LYPLA1 Acyl-protein thioesterase 1 in Bos taurus [Q3MHR0]

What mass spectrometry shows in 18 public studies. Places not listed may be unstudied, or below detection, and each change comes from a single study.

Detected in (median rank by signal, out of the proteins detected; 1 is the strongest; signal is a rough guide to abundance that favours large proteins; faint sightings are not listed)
* sperm	rank 420 of 1700 (3 studies, 410 to 470)
* MDBK cells	rank 600 of 3100 (1 study)
* MDBK cells (Bos taurus with Caprine alphaherpesvirus 1)	rank 640 of 3100 (1 study)
* submandibular gland	rank 700 of 3100 (1 study)
* cumulus cells	rank 620 of 2100 (1 study)
* liver	rank 400 of 720 (1 study)
* kidney	rank 1100 of 5200 (1 study)
* vitreous humor	rank 590 of 1200 (1 study)
* granulosa cells	rank 1200 of 4100 (1 study)
* myoblasts	rank 1500 of 4800 (1 study)
* blastocyst	rank 1200 of 2300 (1 study)
* endometrial epithelial cells	rank 1000 of 1700 (1 study)
* anterior pituitary	rank 1600 of 3800 (1 study)
* rumen epithelium	rank 1600 of 3000 (1 study)

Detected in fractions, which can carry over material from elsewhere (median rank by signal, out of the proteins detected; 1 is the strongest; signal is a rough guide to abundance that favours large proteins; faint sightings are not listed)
* vitreous humor, extracellular vesicles	rank 180 of 970 (1 study)
* rod outer segments, membranes	rank 740 of 2900 (1 study)
* heart, mitochondria	rank 850 of 3500 (1 study)

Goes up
* small extracellular vesicles isolated by ultracentrifugation from foetal bovine serum; heat inactivation after EV depletion vs no heat inactivation: 2.9-fold (n=3)
* small extracellular vesicles isolated by ultracentrifugation from foetal bovine serum; heat inactivation after EV depletion vs heat inactivation before EV depletion: 1.9-fold (n=3)
* primary bovine myoblast lines derived from skeletal muscle and expanded in culture; conventional differentiation medium vs undifferentiated myoblasts in myoblast medium: 1.4-fold (n=2)